Macaca mulatta HDLBP, Vigilin

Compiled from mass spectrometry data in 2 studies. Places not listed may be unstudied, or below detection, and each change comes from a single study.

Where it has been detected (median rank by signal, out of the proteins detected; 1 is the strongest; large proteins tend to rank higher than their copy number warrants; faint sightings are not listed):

liver	rank 470 of 4900 (1 study)
stomach	rank 690 of 6600 (1 study)
thyroid gland	rank 680 of 5000 (1 study)
pituitary gland	rank 870 of 7200 (1 study)
duodenum	rank 950 of 5900 (1 study)
fallopian tube	rank 1800 of 6400 (1 study)
uterus	rank 1600 of 4800 (1 study)
kidney	rank 2300 of 5900 (1 study)
hypothalamus	rank 2700 of 6100 (1 study)

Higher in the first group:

extracellular vesicles from culture medium of 3D syncytiotrophoblasts differentiated from rhesus macaque trophoblast stem cells; Zika virus exposure vs mock infection: 4.7x (n=4)